## V5HMU2 Putative 14-3-3 logues in Ixodes ricinus

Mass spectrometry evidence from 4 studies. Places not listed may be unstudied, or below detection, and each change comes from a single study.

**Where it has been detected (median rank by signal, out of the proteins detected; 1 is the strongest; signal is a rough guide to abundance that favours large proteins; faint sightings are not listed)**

* midgut | no. 58 of 620 (4 studies, 18 to 120)

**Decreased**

* midgut of adult female Ixodes ricinus ticks | 4 days after detachment vs unfed | 2-fold (n=3)
* midgut of adult female Ixodes ricinus ticks | 6 days after detachment vs unfed | 2.5-fold (n=3)